# ARHGAP27 (Rho GTPase activating protein 27), Sus scrofa

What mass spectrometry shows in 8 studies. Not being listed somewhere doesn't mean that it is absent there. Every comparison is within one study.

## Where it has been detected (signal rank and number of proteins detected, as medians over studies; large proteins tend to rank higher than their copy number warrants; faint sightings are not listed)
- ileum: rank 1500 of 3300 (1 study)
- distal colon: rank 1800 of 3200 (1 study)
- duodenum: rank 2000 of 3500 (1 study)
- lung: rank 2500 of 4600 (1 study)
- pancreatic ductal organoids: rank 3600 of 8300 (1 study)
- jejunum: rank 2400 of 3500 (1 study)
- lung: rank 3800 of 6100 (1 study)
- endometrium: rank 3500 of 5100 (1 study)
- pancreas: rank 4200 of 6900 (1 study)
- anterior pituitary cells: rank 4500 of 6400 (1 study)

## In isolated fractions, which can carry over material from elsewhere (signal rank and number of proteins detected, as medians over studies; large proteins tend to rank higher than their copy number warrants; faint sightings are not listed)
- seminal plasma, extracellular vesicles: rank 440 of 1800 (1 study)